NCU06748 (DUF1783-domain-containing protein) in Neurospora crassa [Q1K8T7]

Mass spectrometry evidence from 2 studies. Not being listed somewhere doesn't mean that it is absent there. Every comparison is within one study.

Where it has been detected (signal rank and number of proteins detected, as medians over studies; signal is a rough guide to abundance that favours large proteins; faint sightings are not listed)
- conidia: no. 1900 of 3600 (1 study)
- cultured cells: no. 2100 of 3600 (1 study)
- mycelium: no. 2300 of 3600 (1 study)